Proteins co-purifying with tagged creatine transporter SLC6A8 versus GFP in human HEK293 cells (rows 1–251 of 502)

SLC6A8 is the sodium- and chloride-dependent transporter that carries creatine into cells, and mutations in it cause a form of creatine deficiency syndrome with intellectual disability. A Strep-HA-tagged wild-type transporter was switched on with doxycycline for 24 h in HEK293 Jump-In cells. The cells were lysed under native conditions in mild detergent, and the bait was captured on Strep-Tactin beads. Pull-downs of tagged GFP, made the same way, serve as the background control.

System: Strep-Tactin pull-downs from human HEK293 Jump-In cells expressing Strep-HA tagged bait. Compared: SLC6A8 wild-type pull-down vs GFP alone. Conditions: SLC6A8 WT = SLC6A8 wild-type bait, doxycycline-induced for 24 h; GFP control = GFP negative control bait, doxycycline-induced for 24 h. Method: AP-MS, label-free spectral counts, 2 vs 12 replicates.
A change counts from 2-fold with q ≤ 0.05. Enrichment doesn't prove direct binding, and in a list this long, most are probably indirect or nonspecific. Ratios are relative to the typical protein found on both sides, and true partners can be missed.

Of 1885 proteins tested, 502 were enriched.

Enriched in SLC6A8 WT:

| gene | factor | replicates agreeing |
| --- | --- | --- |
| ILVBL | 140x | 2/2 |
| NUP210 | 110x | 2/2 |
| CANX | 82x | 2/2 |
| GCN1 | 76x | 2/2 |
| SLC3A2 | 56x | 2/2 |
| CHP1 | 56x | 2/2 |
| ATP2C1 | 54x | 2/2 |
| ATP2B1 | 51x | 2/2 |
| WDR6 | 49x | 2/2 |
| TMEM43 | 49x | 2/2 |
| DHCR24 | 46x | 2/2 |
| DDOST | 42x | 2/2 |
| TRAM1 | 38x | 2/2 |
| TFRC | 38x | 2/2 |
| SLC27A2 | 38x | 2/2 |
| STT3A | 37x | 2/2 |
| PREB | 36x | 2/2 |
| EI24 | 34x | 2/2 |
| RPN2 | 34x | 2/2 |
| IGF2R | 34x | 2/2 |
| PGRMC2 | 34x | 2/2 |
| PGRMC1 | 32x | 2/2 |
| TM9SF3 | 30x | 2/2 |
| ALG1 | 30x | 2/2 |
| XPO1 | 30x | 2/2 |
| TAP2 | 29x | 2/2 |
| FAF2 | 29x | 2/2 |
| RER1 | 28x | 2/2 |
| DSG2 | 28x | 2/2 |
| RPN1 | 28x | 2/2 |
| ABHD12 | 28x | 2/2 |
| POR | 27x | 2/2 |
| ESYT2 | 26x | 2/2 |
| RNF5 | 26x | 2/2 |
| ATP5PB | 25x | 2/2 |
| FADS2 | 25x | 2/2 |
| COX4I1 | 25x | 2/2 |
| ATP5PD | 25x | 2/2 |
| LMBRD2 | 23x | 2/2 |
| FAR2 | 23x | 2/2 |
| CDS2 | 23x | 2/2 |
| TMEM33 | 22x | 2/2 |
| SV2A | 22x | 2/2 |
| FDFT1 | 22x | 2/2 |
| DHCR7 | 21x | 2/2 |
| CDKAL1 | 20x | 2/2 |
| TMEM165 | 20x | 2/2 |
| GALNT3 | 20x | 2/2 |
| NDUFB10 | 20x | 2/2 |
| LPCAT4 | 19x | 2/2 |
| ICMT | 18x | 2/2 |
| APMAP | 18x | 2/2 |
| HS2ST1 | 18x | 2/2 |
| MON2 | 18x | 2/2 |
| VDAC1 | 18x | 2/2 |
| CCDC47 | 17x | 2/2 |
| ALDH3A2 | 17x | 2/2 |
| HLA-A | 17x | 2/2 |
| HSPA4L | 17x | 2/2 |
| HK1 | 17x | 2/2 |
| HLA-C | 17x | 2/2 |
| SLC35E1 | 17x | 2/2 |
| SCD | 17x | 2/2 |
| STX17 | 17x | 2/2 |
| DCAF8 | 17x | 2/2 |
| CAV1 | 17x | 2/2 |
| RTN4 | 16x | 2/2 |
| FLOT2 | 16x | 2/2 |
| LMAN2 | 16x | 2/2 |
| CSE1L | 16x | 2/2 |
| MMP15 | 16x | 2/2 |
| CTSB | 15x | 2/2 |
| ATP1A1 | 15x | 2/2 |
| DNAJB12 | 15x | 2/2 |
| ETFA | 15x | 2/2 |
| IMMT | 15x | 2/2 |
| ATP5PF | 15x | 2/2 |
| RHOT2 | 14x | 2/2 |
| XPOT | 14x | 2/2 |
| PNKD | 14x | 2/2 |
| CYC1 | 14x | 2/2 |
| FKBP8 | 14x | 2/2 |
| FANCD2 | 14x | 2/2 |
| BTAF1 | 14x | 2/2 |
| SLC25A19 | 14x | 2/2 |
| SRPRA | 13x | 2/2 |
| AFG3L2 | 13x | 2/2 |
| EPHX4 | 13x | 2/2 |
| MDN1 | 13x | 2/2 |
| RDH10 | 13x | 2/2 |
| TMED9 | 13x | 2/2 |
| NDUFS2 | 13x | 2/2 |
| PON2 | 13x | 2/2 |
| RARS2 | 13x | 2/2 |
| ABCB7 | 13x | 2/2 |
| SPNS1 | 13x | 2/2 |
| APP | 13x | 2/2 |
| COPA | 12x | 2/2 |
| SRPRB | 12x | 2/2 |
| VDAC2 | 12x | 2/2 |
| MICU2 | 12x | 2/2 |
| ATP2A2 | 12x | 2/2 |
| TMEM177 | 12x | 2/2 |
| RAF1 | 12x | 2/2 |
| ASPH | 12x | 2/2 |
| ATP5MF | 12x | 2/2 |
| PSMA1 | 11x | 2/2 |
| VMP1 | 11x | 2/2 |
| SEC62 | 11x | 2/2 |
| TIMM21 | 11x | 2/2 |
| RDH11 | 11x | 2/2 |
| EIF3A | 11x | 2/2 |
| NPTN | 11x | 2/2 |
| SLC16A1 | 10x | 2/2 |
| UBR5 | 10x | 2/2 |
| ATP5IF1 | 10x | 2/2 |
| COQ8A | 10x | 2/2 |
| RIF1 | 10x | 2/2 |
| BCAP31 | 9.9x | 2/2 |
| BSG | 9.7x | 2/2 |
| FAM162A | 9.6x | 2/2 |
| SLC27A4 | 9.5x | 2/2 |
| PSMB7 | 9.5x | 2/2 |
| ATP5MG | 9.5x | 2/2 |
| SEC22B | 9.5x | 2/2 |
| JUP | 9.3x | 2/2 |

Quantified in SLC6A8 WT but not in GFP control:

| symbol | replicates detected |
| --- | --- |
| SLC6A8 | 2/2 |
| GOLGA5 | 2/2 |
| CLGN | 2/2 |
| OCIAD1 | 2/2 |
| GBA2 | 2/2 |
| SIGMAR1 | 2/2 |
| AMFR | 2/2 |
| LNPK | 2/2 |
| TMEM161A | 2/2 |
| LGALS3 | 2/2 |
| AUP1 | 2/2 |
| OXA1L | 2/2 |
| QSOX2 | 2/2 |
| AGPAT4 | 2/2 |
| UBIAD1 | 2/2 |
| ADGRL2 | 2/2 |
| ANKRD13A | 2/2 |
| RABL3 | 2/2 |
| GPAT4 | 2/2 |
| ACSL4 | 2/2 |
| GOLM1 | 2/2 |
| CDS1 | 2/2 |
| THEM6 | 2/2 |
| SURF4 | 2/2 |
| SEL1L | 2/2 |
| CERS1 | 2/2 |
| NAT14 | 2/2 |
| ABCB6 | 2/2 |
| EMC1 | 2/2 |
| PIGT | 2/2 |
| OMA1 | 2/2 |
| GPAT3 | 2/2 |
| CERS2 | 2/2 |
| ENPP1 | 2/2 |
| COX15 | 2/2 |
| PGAP4 | 2/2 |
| PTPRF | 2/2 |
| CLPTM1L | 2/2 |
| ERLEC1 | 2/2 |
| GHDC | 2/2 |
| PIGO | 2/2 |
| EPHX1 | 2/2 |
| GPR89B/GPR89A | 2/2 |
| ERMP1 | 2/2 |
| PIGS | 2/2 |
| CYP4X1 | 2/2 |
| TM9SF1 | 2/2 |
| ATP13A3 | 2/2 |
| RETSAT | 2/2 |
| ESYT1 | 2/2 |
| NDC1 | 2/2 |
| GJA1 | 2/2 |
| STOM | 2/2 |
| SYVN1 | 2/2 |
| ZFPL1 | 2/2 |
| TMED2 | 2/2 |
| CNNM3 | 2/2 |
| TMEM161B | 2/2 |
| SMPD2 | 2/2 |
| COQ8B | 2/2 |
| FZD8 | 2/2 |
| ALG3 | 2/2 |
| SLC39A14 | 2/2 |
| SORT1 | 2/2 |
| GGT7 | 2/2 |
| RETREG3 | 2/2 |
| SLC12A2 | 2/2 |
| EXTL3 | 2/2 |
| LMBR1 | 2/2 |
| DCAKD | 2/2 |
| KDSR | 2/2 |
| CLN6 | 2/2 |
| TAP1 | 2/2 |
| GPAA1 | 2/2 |
| UBAC2 | 2/2 |
| SLC39A6 | 2/2 |
| EPHA7 | 2/2 |
| HMGCR | 2/2 |
| SLC27A3 | 2/2 |
| AIG1 | 2/2 |
| OS9 | 2/2 |
| B4GAT1 | 2/2 |
| ERGIC3 | 2/2 |
| HM13 | 2/2 |
| YIPF3 | 2/2 |
| SLC30A7 | 2/2 |
| SLC19A2 | 2/2 |
| RFT1 | 2/2 |
| GLB1L2 | 2/2 |
| FAM8A1 | 2/2 |
| TGFBR1 | 2/2 |
| KIAA2013 | 2/2 |
| STARD3 | 2/2 |
| AKAP12 | 2/2 |
| SNX25 | 2/2 |
| SLC25A17 | 2/2 |
| SLC5A6 | 2/2 |
| TMT1A | 2/2 |
| MLEC | 2/2 |
| UNC93B1 | 2/2 |
| YIF1B | 2/2 |
| SEC63 | 2/2 |
| SNX19 | 2/2 |
| SLC38A1 | 2/2 |
| TMEM41B | 2/2 |
| ABCC1 | 2/2 |
| UBE2G2 | 2/2 |
| VAMP7 | 2/2 |
| ANKLE2 | 2/2 |
| ATG9A | 2/2 |
| TMEM184B | 2/2 |
| CHPT1 | 2/2 |
| MUL1 | 2/2 |
| G6PC3 | 2/2 |
| EPDR1 | 2/2 |
| ITM2C | 2/2 |
| NCAM1 | 2/2 |
| SNX13 | 2/2 |
| STARD3NL | 2/2 |
| SYNGR2 | 2/2 |
| EARS2 | 2/2 |
| AGPAT3 | 2/2 |
| PISD | 2/2 |
| LRRC8A | 2/2 |
| MAN1B1 | 2/2 |

The most enriched partners are largely endoplasmic reticulum machinery for membrane protein folding and N-glycosylation: calnexin, the oligosaccharyltransferase subunits DDOST, STT3A and RPN2, TRAM1, and PGRMC1 and PGRMC2. This fits a multi-pass glycoprotein passing through biogenesis. Because a detergent-solubilized membrane bait tends to carry other membrane proteins that a soluble GFP control does not, membrane, ER and Golgi proteins are broadly raised here, so enrichment alone does not prove a direct interaction.